topA (DNA topoisomerase 1), Rhizobium favelukesii

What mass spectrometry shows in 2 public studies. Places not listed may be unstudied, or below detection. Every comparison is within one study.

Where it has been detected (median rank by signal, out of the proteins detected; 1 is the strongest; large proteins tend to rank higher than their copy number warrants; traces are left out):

cultured cells — no. 860 of 3300 (1 study)

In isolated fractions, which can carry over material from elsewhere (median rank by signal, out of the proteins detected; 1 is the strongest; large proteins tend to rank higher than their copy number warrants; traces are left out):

cultured cells, membranes — no. 360 of 2800 (1 study)
cultured cells, cytosol — no. 370 of 1800 (1 study)